## Plasmodium falciparum PF3D7_0418100 Protein SOC1, putative [Q8I1Q6]

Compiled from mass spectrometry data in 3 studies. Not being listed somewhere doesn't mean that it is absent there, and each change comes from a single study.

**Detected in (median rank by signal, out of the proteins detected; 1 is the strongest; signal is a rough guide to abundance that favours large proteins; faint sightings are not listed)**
• stage V gametocytes | no. 1100 of 2300 (1 study)
• cultured cells | no. 2200 of 4100 (1 study)
• asexual blood stage (Plasmodium falciparum with Homo sapiens) | no. 3600 of 5900 (1 study)

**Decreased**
• GID2 knockout vs wild type, in Plasmodium falciparum parasites in cultured human red blood cells, whole cell lysate: 2× (n=5)
• DPL deletion vs wild type, day 9, in Plasmodium falciparum IGP2 gametocytes in cultured human red blood cells: 1.8× (n=4)
• DPL deletion vs wild type, day 12, in Plasmodium falciparum IGP2 gametocytes in cultured human red blood cells: 3.4× (n=4)